# Proteome of the dorsolateral prefrontal cortex in aged, vehicle-treated rhesus macaques (rows 1–272 of 1089)

Dorsolateral prefrontal cortex, a region central to working memory and vulnerable to age-related decline, was taken from aged rhesus macaques that received vehicle as controls in a study of the GCPII inhibitor 2-MPPA. GCPII breaks down the neuropeptide NAAG, which acts on type 3 metabotropic glutamate receptors that regulate cAMP–calcium signalling in this region. Whole tissue homogenates were analysed by label-free mass spectrometry.

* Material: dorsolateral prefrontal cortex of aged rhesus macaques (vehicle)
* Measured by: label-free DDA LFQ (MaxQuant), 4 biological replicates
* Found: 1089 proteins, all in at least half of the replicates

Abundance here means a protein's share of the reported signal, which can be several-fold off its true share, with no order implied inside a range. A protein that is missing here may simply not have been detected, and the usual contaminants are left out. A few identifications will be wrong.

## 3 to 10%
gene name	protein
GAPDH	Glyceraldehyde-3-phosphate dehydrogenase
GLNC1	Globin C1
HBB	Hemoglobin subunit beta
MBP	Myelin basic protein

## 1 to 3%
symbol	protein
ACTC1	Actin, cytoplasmic 1
ACTG1	Actin, cytoplasmic 1
CKB	Creatine kinase B-type
CNP	2',3'-cyclic-nucleotide 3'-phosphodiesterase
DPYSL2	Dihydropyrimidinase-related protein 2
PEBP1	Phosphatidylethanolamine-binding protein 1
PLP1	Myelin proteolipid protein
TUBA1B	
TUBB2B	

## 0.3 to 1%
gene name	name
ALDOA	Fructose-bisphosphate aldolase
ALDOC	Fructose-bisphosphate aldolase
ATP1A1	Sodium/potassium-transporting ATPase subunit alpha
ATP1A3	Sodium/potassium-transporting ATPase subunit alpha
ATP1B1	Sodium/potassium-transporting ATPase subunit beta
ATP5F1A	ATP synthase subunit alpha
ATP5F1B	ATP synthase subunit beta
BASP1	Brain abundant membrane attached signal protein 1
CFL1	Cofilin 1
CLTC	Clathrin heavy chain
CRYAB	Alpha-crystallin B chain
DPYSL3	Dihydropyrimidinase like 3
ENO1	phosphopyruvate hydratase
ENO2	phosphopyruvate hydratase
GFAP	Glial fibrillary acidic protein
GNAO1	Guanine nucleotide-binding protein G(o) subunit alpha
GPM6A	Neuronal membrane glycoprotein M6-a
GSTP1	Glutathione S-transferase P
HSP90AA1	Heat shock protein 90 alpha family class A member 1
HSPA8	Heat shock cognate 71 kDa protein
LDHB	L-lactate dehydrogenase
MDH1	Malate dehydrogenase
MDH2	Malate dehydrogenase
PGAM1	Phosphoglycerate mutase
PGK1	Phosphoglycerate kinase
PPIA	Peptidyl-prolyl cis-trans isomerase A
S100B	Protein S100
SNCB	Beta-synuclein
STXBP1	Syntaxin-binding protein 1
TPI1	Triosephosphate isomerase
TUBB	Tubulin beta chain
TUBB4A	Tubulin beta chain
UCHL1	Ubiquitin carboxyl-terminal hydrolase
VSNL1	Visinin-like protein 1
YWHAE	14-3-3 protein epsilon
YWHAG	14-3-3 protein gamma
YWHAZ	14-3-3 protein zeta/delta

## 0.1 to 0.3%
gene	description
ACO2	Aconitate hydratase, mitochondrial
ALB	Albumin
ANXA6	Annexin
ARF3	ARF GTPase 3
ATP5F1C	ATP synthase subunit gamma
ATP5F1D	
ATP5ME	ATP synthase F(0) complex subunit e, mitochondrial
ATP5PB	ATP synthase subunit b
ATP5PD	ATP synthase peripheral stalk subunit d, mitochondrial
ATP6V1A	V-type proton ATPase catalytic subunit A
ATP6V1E1	ATPase H+ transporting V1 subunit E1
BIN1	Bridging integrator 1
C1QBP	Complement component 1 Q subcomponent-binding protein, mitochondrial
CALM1	Calmodulin 1
CAMK2A	calcium/calmodulin-dependent protein kinase
CBR1	carbonyl reductase (NADPH)
CD9	Tetraspanin
COX4I1	Cytochrome c oxidase subunit 4
COX5A	Cytochrome c oxidase subunit 5A, mitochondrial
CRMP1	Dihydropyrimidinase-related protein 1
CS	Citrate synthase
CYCS	Cytochrome c
DDAH1	Dimethylarginine dimethylaminohydrolase 1
DDX1	ATP-dependent RNA helicase
DNM1	Dynamin-1
DYNLL2	Dynein light chain
EEF1A1	Elongation factor 1-alpha
EEF1A2	Eukaryotic translation elongation factor 1 alpha 2
FKBP1A	peptidylprolyl isomerase
FSCN1	Fascin
GAP43	Neuromodulin
GDA	Guanine deaminase
GDI1	Rab GDP dissociation inhibitor
GLS	glutaminase
GLUD1	Glutamate dehydrogenase 1, mitochondrial
GLUL	Glutamine synthetase
GNB1	G protein subunit beta 1
GOT1	Aspartate aminotransferase
GOT2	Aspartate aminotransferase
GPI	Glucose-6-phosphate isomerase
GSTM5	Glutathione S-transferase
H2AC14	Histone H2A
H2BC12	
HBA1	Hemoglobin subunit alpha 1
HINT1	Histidine triad nucleotide-binding protein 1
HK1	hexokinase
HSPD1	60 kDa heat shock protein, mitochondrial
IDH2	Isocitrate dehydrogenase [NADP]
LDHA	L-lactate dehydrogenase
LOC114669858	Creatine kinase U-type, mitochondrial
LOC115945175	Histone H4
LOC694593	phosphopyruvate hydratase
LOC696956	Cytochrome c oxidase subunit
LOC710798	Pyruvate kinase
MAPK1	Mitogen-activated protein kinase
MAPT	Microtubule-associated protein tau
MARCKS	Myristoylated alanine-rich C-kinase substrate
MIF	Macrophage migration inhibitory factor
MOG	Myelin-oligodendrocyte glycoprotein
MT-CO2	Cytochrome c oxidase subunit 2
NCAM1	Neural cell adhesion molecule 1
NDRG2	Protein NDRG2
NDUFA5	NADH dehydrogenase [ubiquinone] 1 alpha subcomplex subunit 5
NME2	Nucleoside diphosphate kinase
NPEPPS	Aminopeptidase
NRGN	Neurogranin
NSF	Vesicle-fusing ATPase
PACSIN1	Protein kinase C and casein kinase substrate in neurons protein 1
PARK7	protein deglycase
PCMT1	Protein-L-isoaspartate O-methyltransferase
PEA15	Astrocytic phosphoprotein PEA-15
PPP2R1A	Protein phosphatase 2 scaffold subunit Aalpha
PPP3CA	Serine/threonine-protein phosphatase
PRDX1	Peroxiredoxin-1
PRDX2	Peroxiredoxin-2
PRDX5	Peroxiredoxin-5
PRDX6	Peroxiredoxin-6
PREP	Prolyl endopeptidase
PRRT2	Proline rich transmembrane protein 2
QDPR	Dihydropteridine reductase
RAB3A	
RAB6B	Ras-related protein Rab-6B
RAC1	small monomeric GTPase
SEPTIN7	Septin
SIRT2	NAD-dependent protein deacetylase
SLC1A2	Amino acid transporter
SLC1A3	Amino acid transporter
SLC25A3	Solute carrier family 25 member 3
SLC25A4	ADP/ATP translocase
SLC25A6	
SLC29A1	Heat shock protein 90 alpha family class B member 1
SNAP25	Synaptosomal-associated protein 25
SNAP91	Clathrin coat assembly protein AP180
SNCA	Alpha-synuclein
SNCG	Gamma-synuclein
SOD2	Superoxide dismutase [Mn], mitochondrial
STMN1	Stathmin
STX1A	Syntaxin-1A
STX1B	Syntaxin-1B
SYN1	Synapsin-1
SYN2	Synapsin-2
SYP	Synaptophysin
SYT1	Synaptotagmin
THY1	Thy-1 membrane glycoprotein
TKT	Transketolase
TPM3	Tropomyosin 3
TPPP	Tubulin polymerization-promoting protein
TUBA1C	
TUBA4A	Tubulin alpha chain
UBA52	Ubiquitin-ribosomal protein eL40 fusion protein
UQCRB	Cytochrome b-c1 complex subunit 7
UQCRC1	Cytochrome b-c1 complex subunit 1, mitochondrial
UQCRC2	Ubiquinol-cytochrome c reductase core protein II
UQCRQ	Cytochrome b-c1 complex subunit 8
VAMP2	Vesicle-associated membrane protein 2
VCP	Transitional endoplasmic reticulum ATPase
VDAC1	Non-selective voltage-gated ion channel VDAC1
VDAC2	Non-selective voltage-gated ion channel VDAC2
YWHAB	Tyrosine 3-monooxygenase/tryptophan 5-monooxygenase activation protein beta
YWHAQ	14-3-3 protein theta

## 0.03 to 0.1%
gene	protein
ABAT	4-aminobutyrate aminotransferase, mitochondrial
ACTR1A	Actin related protein 1A
ADD1	Adducin 1
AKR1B1	aldose reductase
AMPH	Amphiphysin
ANXA5	Annexin
AP2A2	AP-2 complex subunit alpha
AP2B1	AP complex subunit beta
AP2M1	AP-2 complex subunit mu
ARHGDIA	Rho GDP-dissociation inhibitor 1
ARL8B	ADP-ribosylation factor-like protein 8B
ATP2B1	Calcium-transporting ATPase
ATP2B2	Calcium-transporting ATPase
ATP6V1B2	Vacuolar proton pump subunit B
CADM3	Cell adhesion molecule 3
CAMK2B	calcium/calmodulin-dependent protein kinase
CAP1	Adenylyl cyclase-associated protein
CAP2	Adenylyl cyclase-associated protein
CDC42	Cell division control protein 42 homolog
CLTA	Clathrin light chain
CNRIP1	CB1 cannabinoid receptor-interacting protein 1
CNTN1	Contactin-1
COX6C	Cytochrome c oxidase subunit 6C
CRIP2	Cysteine-rich protein 2
CRYM	Ketimine reductase mu-crystallin
CSRP1	Cysteine and glycine-rich protein 1
CSTB	Cystatin-B
CYC1	Cytochrome c1, heme protein, mitochondrial
DLAT	Acetyltransferase component of pyruvate dehydrogenase complex
DNAJC5	DnaJ homolog subfamily C member 5
DPYSL5	Dihydropyrimidinase-related protein 5
DYNC1H1	Cytoplasmic dynein 1 heavy chain 1
EPB41L3	Erythrocyte membrane protein band 4.1 like 3
FABP7	Fatty acid binding protein 7
GDI2	Rab GDP dissociation inhibitor
GNAI1	Guanine nucleotide-binding protein G(i) subunit alpha-1
GPM6B	Glycoprotein M6B
GSTM3	glutathione transferase
HNRNPA2B1	Heterogeneous nuclear ribonucleoproteins A2/B1
HNRNPK	Heterogeneous nuclear ribonucleoprotein K
HPCA	Neuron-specific calcium-binding protein hippocalcin
HPRT1	Hypoxanthine phosphoribosyltransferase
HSPA9	Stress-70 protein, mitochondrial
HSPE1	10 kDa heat shock protein, mitochondrial
IDH3A	Isocitrate dehydrogenase [NAD] subunit, mitochondrial
IGSF8	Immunoglobulin superfamily member 8
KCNAB2	Voltage-gated potassium channel subunit beta-1
LOC699053	Ferritin
LOC705178	Cytochrome b-c1 complex subunit Rieske, mitochondrial
MAOB	Amine oxidase
MAP1A	Microtubule associated protein 1A
MAP1B	Microtubule associated protein 1B
MAP2	Microtubule-associated protein
MAPRE2	Microtubule-associated protein RP/EB family member 2
MGST3	Glutathione S-transferase 3, mitochondrial
N/A	Uncharacterized protein
NAPB	NSF attachment protein beta
NCALD	Neurocalcin-delta
NDUFA4	Cytochrome c oxidase subunit NDUFA4
NDUFA8	NADH dehydrogenase [ubiquinone] 1 alpha subcomplex subunit 8
NDUFS1	NADH-ubiquinone oxidoreductase 75 kDa subunit, mitochondrial
NDUFV2	NADH dehydrogenase [ubiquinone] flavoprotein 2, mitochondrial
NFASC	Neurofascin
NIPSNAP1	Nipsnap homolog 1
NPTN	Neuroplastin
OXCT1	Succinyl-CoA:3-ketoacid-coenzyme A transferase
PALM	Paralemmin-1
PDHA1	Pyruvate dehydrogenase E1 component subunit alpha
PDHB	Pyruvate dehydrogenase E1 component subunit beta
PFKM	ATP-dependent 6-phosphofructokinase
PFN2	Profilin
PRDX3	Thioredoxin-dependent peroxide reductase, mitochondrial
PTCD1	
PURA	
PYGB	Alpha-1,4 glucan phosphorylase
PYGM	Alpha-1,4 glucan phosphorylase
RAB14	Ras-related protein Rab-14
RAB1A	small monomeric GTPase
RAN	GTP-binding nuclear protein Ran
RAP1B	small monomeric GTPase
SEPTIN11	Septin
SEPTIN2	Septin
SEPTIN5	Septin 5
SEPTIN8	Septin
SH3GL2	SH3 domain containing GRB2 like 2, endophilin A1
SIRPA	Signal regulatory protein alpha
SLC12A5	Solute carrier family 12 member 5
SLC25A12	Calcium-binding mitochondrial carrier protein Aralar1
SPTAN1	Spectrin alpha chain, non-erythrocytic 1
SPTBN1	Spectrin beta chain
STX7	Syntaxin-7
SYNGR1	Synaptogyrin 1
TAGLN2	Transgelin
TAGLN3	Transgelin-3
TALDO1	Transaldolase
TNR	Tenascin-R
TUFM	Elongation factor Tu
TXN	Thioredoxin
UBA1	Ubiquitin-like modifier-activating enzyme 1
UBE2D1	E2 ubiquitin-conjugating enzyme
UBE2N	E2 ubiquitin-conjugating enzyme
VDAC3	Non-selective voltage-gated ion channel VDAC3

GAPDH tops the list, and myelin basic protein and proteolipid protein rank unusually high alongside CNP and alpha-crystallin B, suggesting a sizeable share of white matter or myelin in these samples. Hemoglobin and globin C1 are also near the top, indicating retained blood.